Rattus norvegicus Progesterone immunomodulatory-binding factor 1 (Pibf1) [D3ZU21]

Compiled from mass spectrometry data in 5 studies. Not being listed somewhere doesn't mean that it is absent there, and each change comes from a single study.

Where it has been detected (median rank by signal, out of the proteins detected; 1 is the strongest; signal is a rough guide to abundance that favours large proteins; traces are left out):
- heart primordium  no. 4100 of 7200 (1 study)
- primitive heart tube  no. 4400 of 7100 (1 study)
- heart  no. 4600 of 6700 (1 study)

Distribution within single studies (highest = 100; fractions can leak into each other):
- fractions of INS-1E cells: nucleus 100, whole 13, membranes 10, cytoplasm 8

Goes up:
- bile acid diet (1% w/w, 10 days) vs control diet, in colonic epithelial cells isolated from male Wistar Munich rats: 1.3× (n=5)

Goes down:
- Tbx18 transduction vs GFP transduction, in neonatal rat ventricular myocytes in culture: 1.4× (n=5)

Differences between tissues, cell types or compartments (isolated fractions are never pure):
- nucleus vs total lysate, in Rattus norvegicus INS-1E cells: 7.3× higher (n=3)